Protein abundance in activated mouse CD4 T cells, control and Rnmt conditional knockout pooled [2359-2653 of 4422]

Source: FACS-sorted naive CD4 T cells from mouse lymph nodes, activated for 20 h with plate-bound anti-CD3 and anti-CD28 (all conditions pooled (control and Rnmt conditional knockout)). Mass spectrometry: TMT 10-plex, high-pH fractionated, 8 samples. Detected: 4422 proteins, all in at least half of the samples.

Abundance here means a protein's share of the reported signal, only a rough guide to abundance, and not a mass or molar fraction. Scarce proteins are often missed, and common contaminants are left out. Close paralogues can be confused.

| Symbol | Accession | Share (ppm) |
| --- | --- | --- |
| Aven | Q9D9K3 | 100 |
| Apaf1 | O88879 | 100 |
| Gigyf1 | Q99MR1 | 100 |
| Fbxo3 | Q9DC63 | 100 |
| Ddx51 | Q6P9R1 | 100 |
| Rufy1 | Q8BIJ7 | 100 |
| Ppp1r21 | Q3TDD9 | 100 |
| Ptpn23 | Q6PB44 | 100 |
| Sri | Q6P069 | 100 |
| Gfm2 | Q8R2Q4 | 100 |
| Naa20 | P61600 | 100 |
| Dcaf5 | Q80T85 | 100 |
| Tsc22d4 | Q9EQN3 | 100 |
| Ssr1 | Q9CY50 | 100 |
| Topors | Q80Z37 | 100 |
| Pot1 | Q91WC1 | 100 |
| Rcl1 | Q9JJT0 | 100 |
| Ndfip1 | Q8R0W6 | 100 |
| Map3k4 | O08648 | 100 |
| Utp11 | Q9CZJ1 | 100 |
| Gsdmd | Q9D8T2 | 100 |
| Kdm4a | Q8BW72 | 100 |
| Znf148 | Q61624 | 100 |
| Gmpr2 | Q99L27 | 100 |
| Nt5c3a | Q9D020 | 100 |
| Xrcc4 | Q924T3 | 100 |
| Tmem131l | Q3U3D7 | 100 |
| Atf6b | O35451 | 100 |
| Taf5 | Q8C092 | 100 |
| Frmd8 | Q3UFK8 | 100 |
| Atxn2 | O70305 | 100 |
| Parvg | Q9ERD8 | 100 |
| Osbpl9 | A2A8Z1 | 100 |
| Hexa | P29416 | 100 |
| Rictor | Q6QI06 | 100 |
| Mtpap | Q9D0D3 | 100 |
| Iba57 | Q8CAK1 | 100 |
| Ltv1 | Q6NSQ7 | 100 |
| Tgfb1 | P04202 | 100 |
| Mrpl58 | Q8R035 | 100 |
| Ankrd52 | Q8BTI7 | 100 |
| Washc2 | Q6PGL7 | 100 |
| Cnot7 | Q60809 | 100 |
| Eed | Q921E6 | 100 |
| Ptcd1 | Q8C2E4 | 100 |
| Nemf | Q8CCP0 | 100 |
| Dnajc1 | Q61712 | 100 |
| Stmn1 | P54227 | 100 |
| Znf830 | Q8R1N0 | 100 |
| Fdft1 | P53798 | 100 |
| Gopc | Q8BH60 | 100 |
| Cfap298 | Q8BL95 | 100 |
| Rabgef1 | Q9JM13 | 100 |
| Dnajc21 | E9Q8D0 | 100 |
| Xrcc6 | P23475 | 100 |
| Zfp36l1 | P23950 | 100 |
| Lag3 | Q61790 | 100 |
| Ndufb11 | O09111 | 100 |
| Cwf19l2 | Q8BG79 | 100 |
| Ptpmt1 | Q66GT5 | 100 |
| Rabl6 | Q5U3K5 | 100 |
| Btla | Q7TSA3 | 100 |
| Cetn2 | Q9R1K9 | 100 |
| Cdk2 | P97377 | 100 |
| Sar1b | Q9CQC9 | 100 |
| Dmxl1 | Q6PNC0 | 100 |
| Pccb | Q99MN9 | 99 |
| Adi1 | Q99JT9 | 99 |
| Vps39 | Q8R5L3 | 99 |
| Vps72 | Q62481 | 99 |
| Pank3/Pank1 | Q8R2W9 | 99 |
| Rcc1 | Q8VE37 | 99 |
| Mat2b | Q99LB6 | 99 |
| Irf9 | Q61179 | 99 |
| Rhoh | Q9D3G9 | 99 |
| Tab1 | Q8CF89 | 99 |
| Usf2 | Q64705 | 99 |
| Mau2 | Q9D2X5 | 99 |
| Rpusd2 | Q149F1 | 99 |
| Tecr | Q9CY27 | 99 |
| Trappc3 | O55013 | 99 |
| Syne3 | Q4FZC9 | 98 |
| Snx15 | Q91WE1 | 98 |
| Pole3 | Q9JKP7 | 98 |
| Ciao1 | Q99KN2 | 98 |
| Q922M7 | Q922M7 | 98 |
| Rbm45 | Q8BHN5 | 98 |
| Cdc23 | Q8BGZ4 | 98 |
| Alkbh5 | Q3TSG4 | 98 |
| Nr3c1 | P06537 | 98 |
| Ifrd1 | P19182 | 98 |
| Echdc1 | Q9D9V3 | 98 |
| Nat2 | P50295 | 98 |
| Brat1 | Q8C3R1 | 98 |
| Efhd2 | Q9D8Y0 | 98 |
| Stambpl1 | Q76N33 | 98 |
| Mak16 | Q8BGS0 | 98 |
| Rpf1 | Q7TND5 | 98 |
| Os9 | Q8K2C7 | 98 |
| Skap1 | Q3UUV5 | 98 |
| Pip4k2a | O70172 | 98 |
| Cyria | Q8BHZ0 | 98 |
| Ano6 | Q6P9J9 | 98 |
| Tubgcp6 | G5E8P0 | 97 |
| Rbm33 | Q9CXK9 | 97 |
| Gadd45gip1 | Q9CR59 | 97 |
| Il2rg | P34902 | 97 |
| Wdr55 | Q9CX97 | 97 |
| Tmem33 | Q9CR67 | 97 |
| Prkch | P23298 | 97 |
| Cd28 | P31041 | 97 |
| Eef1akmt1 | Q9CY45 | 97 |
| Erc1 | Q99MI1 | 97 |
| Yme1l1 | O88967 | 97 |
| Jmy | Q9QXM1 | 97 |
| Etnk1 | Q9D4V0 | 97 |
| Cep85 | Q8BMK0 | 97 |
| Snx3 | O70492 | 97 |
| Ddx50 | Q99MJ9 | 96 |
| Zw10 | O54692 | 96 |
| Pck2 | Q8BH04 | 96 |
| Exosc1 | Q9DAA6 | 96 |
| Dbr1 | Q923B1 | 96 |
| Pggt1b | Q8BUY9 | 96 |
| Heatr6 | Q6P1G0 | 96 |
| Cux1 | P53564 | 96 |
| Ttc38 | A3KMP2 | 96 |
| Cops2 | P61202 | 96 |
| Plekho2 | Q8K124 | 96 |
| Exoc8 | Q6PGF7 | 96 |
| Top3b | Q9Z321 | 96 |
| Clpp | O88696 | 96 |
| Polr3e | Q9CZT4 | 96 |
| Nsun4 | Q9CZ57 | 96 |
| Emc6 | Q9CQW0 | 96 |
| Usp38 | Q8BW70 | 95 |
| Mief1 | Q8BGV8 | 95 |
| Atg3 | Q9CPX6 | 95 |
| Khdc4 | Q3TCX3 | 95 |
| Actr5 | Q80US4 | 95 |
| Rpl22l1 | Q9D7S7 | 95 |
| Chlsn | Q9CXL3 | 95 |
| Hdac3 | O88895 | 95 |
| Kdm5b | Q80Y84 | 95 |
| Ankrd11 | E9Q4F7 | 95 |
| Traf3 | Q60803 | 95 |
| Terf1 | P70371 | 95 |
| Slc7a6os | Q7TPE5 | 95 |
| Htra2 | Q9JIY5 | 95 |
| Cbx8 | Q9QXV1 | 95 |
| Igbp1 | Q61249 | 94 |
| Tsfm | Q9CZR8 | 94 |
| Ywhag | P61982 | 94 |
| Irf2bp2 | E9Q1P8 | 94 |
| P01852 | P01852 | 94 |
| Zyg11b | Q3UFS0 | 94 |
| Kif15 | Q6P9L6 | 94 |
| Sigirr | Q9JLZ8 | 94 |
| Ipo13 | Q8K0C1 | 94 |
| Dhx58 | Q99J87 | 94 |
| Agfg1 | Q8K2K6 | 94 |
| Pex6 | Q99LC9 | 94 |
| Nit2 | Q9JHW2 | 94 |
| Gmds | Q8K0C9 | 94 |
| Flad1 | Q8R123 | 94 |
| Qrsl1 | Q9CZN8 | 93 |
| Mga | A2AWL7 | 93 |
| Opa3 | Q505D7 | 93 |
| Pigk | Q9CXY9 | 93 |
| Isca2 | Q9DCB8 | 93 |
| Slc25a22 | Q9D6M3 | 93 |
| Dyrk1a/Dyrk1b | Q61214 | 93 |
| Ppp2r5c | Q60996 | 93 |
| Prmt6 | Q6NZB1 | 93 |
| Pycr3 | Q9DCC4 | 93 |
| Luc7l | Q9CYI4 | 93 |
| Mtrr | Q8C1A3 | 93 |
| Vti1a | O89116 | 93 |
| Pabpn1 | Q8CCS6 | 93 |
| Champ1 | Q8K327 | 93 |
| Vps25 | Q9CQ80 | 93 |
| Acsl3 | Q9CZW4 | 93 |
| Mrps35 | Q8BJZ4 | 93 |
| Eml3 | Q8VC03 | 92 |
| Usp48 | Q3V0C5 | 92 |
| Lrch4 | Q921G6 | 92 |
| Tmem126a | Q9D8Y1 | 92 |
| Crot | Q9DC50 | 92 |
| Ttf1 | Q62187 | 92 |
| Cdk1 | P11440 | 92 |
| Q8C5K5 | Q8C5K5 | 92 |
| Tipin | Q91WA1 | 92 |
| Tagln2 | Q9WVA4 | 92 |
| Rgs14 | P97492 | 92 |
| Mapk14 | P47811 | 92 |
| Prex1 | Q69ZK0 | 92 |
| Nrm | Q8VC65 | 92 |
| Ehmt1 | Q5DW34 | 92 |
| Jak2 | Q62120 | 92 |
| Tcf7 | Q00417 | 92 |
| Mad2l1 | Q9Z1B5 | 92 |
| Slu7 | Q8BHJ9 | 92 |
| Hgh1 | Q8C3I8 | 92 |
| Utp23 | Q9CX11 | 92 |
| Marf1 | Q8BJ34 | 92 |
| Eif2d | Q61211 | 91 |
| Cebpz | P53569 | 91 |
| Lnpk | Q7TQ95 | 91 |
| Vps50 | Q8CI71 | 91 |
| Vac14 | Q80WQ2 | 91 |
| Foxp1 | P58462 | 91 |
| Ap1g2 | O88512 | 91 |
| Kat5 | Q8CHK4 | 91 |
| Speg | Q62407 | 91 |
| Ccdc90b | Q8C3X2 | 91 |
| Hirip3 | Q8BLH7 | 91 |
| Atp5pb | Q9CQQ7 | 91 |
| Cox10 | Q8CFY5 | 91 |
| Dicer1 | Q8R418 | 91 |
| Sugp1 | Q8CH02 | 91 |
| Nxt1/Nxt2 | Q9QZV9 | 91 |
| Map2k4 | P47809 | 91 |
| Jak1 | P52332 | 90 |
| Tm9sf1 | Q9DBU0 | 90 |
| Pfkm | P47857 | 90 |
| Manba | Q8K2I4 | 90 |
| Hgs | Q99LI8 | 90 |
| Cpt1a | P97742 | 90 |
| Txnrd2 | Q9JLT4 | 90 |
| Rpl28 | P41105 | 90 |
| Cbx4 | O55187 | 90 |
| Gmppa | Q922H4 | 90 |
| Q80WR5 | Q80WR5 | 90 |
| Brf1 | Q8CFK2 | 90 |
| Paip1 | Q8VE62 | 90 |
| Kdm3a | Q6PCM1 | 90 |
| Myo1f | P70248 | 90 |
| Cbll1 | Q9JIY2 | 90 |
| Pptc7 | Q6NVE9 | 90 |
| Eefsec | Q9JHW4 | 90 |
| Cmah | Q61419 | 90 |
| Carnmt1 | Q80UY1 | 90 |
| Atp6ap2 | Q9CYN9 | 90 |
| Grpel2 | O88396 | 89 |
| Acp6 | Q8BP40 | 89 |
| Klf13 | Q9JJZ6 | 89 |
| Ttc39b | Q8BYY4 | 89 |
| Coq6 | Q8R1S0 | 89 |
| Skic8 | Q9ERF3 | 89 |
| Timm29 | Q8BGX2 | 89 |
| Heatr5b | Q8C547 | 89 |
| Timeless | Q9R1X4 | 89 |
| Pelo | Q80X73 | 89 |
| Pgrmc1 | O55022 | 89 |
| Egln1 | Q91YE3 | 89 |
| Akap8l | Q9R0L7 | 89 |
| Obi1 | Q8K2Y0 | 89 |
| Kif1b | Q60575 | 89 |
| Actr10 | Q9QZB7 | 88 |
| Ccdc93 | Q7TQK5 | 88 |
| Alg11 | Q3TZM9 | 88 |
| Gphn | Q8BUV3 | 88 |
| Alg2 | Q9DBE8 | 88 |
| Surf4 | Q64310 | 88 |
| Vps13c | Q8BX70 | 88 |
| Mcu | Q3UMR5 | 88 |
| Dnajb12 | Q9QYI4 | 88 |
| Tapt1 | Q4VBD2 | 88 |
| Mettl1 | Q9Z120 | 88 |
| Pum1 | Q80U78 | 88 |
| Dctn4 | Q8CBY8 | 88 |
| Exosc5 | Q9CRA8 | 88 |
| Whr1 | Q9JHN8 | 88 |
| Smndc1 | Q8BGT7 | 88 |
| Map2k3 | O09110 | 88 |
| Nfs1 | Q9Z1J3 | 88 |
| Alg10b | Q3UGP8 | 88 |
| Tial1 | P70318 | 87 |
| Med17 | Q8VCD5 | 87 |
| Terf2 | O35144 | 87 |
| Nrbp1 | Q99J45 | 87 |
| Edf1 | Q9JMG1 | 87 |
| Fhip2a | Q8CDM8 | 87 |
| Pex5 | O09012 | 87 |
| Gid8 | Q9D7M1 | 87 |
| Strn4 | P58404 | 87 |
| Cntrob | Q8CB62 | 87 |
| Nudt21 | Q9CQF3 | 87 |
| Atp2c1 | Q80XR2 | 87 |
| Rprd2 | Q6NXI6 | 87 |
| Cdc16 | Q8R349 | 87 |
| Bap1 | Q99PU7 | 87 |
| Cep250 | Q60952 | 87 |
| Slc7a1 | Q09143 | 86 |
| Ap1s1 | P61967 | 86 |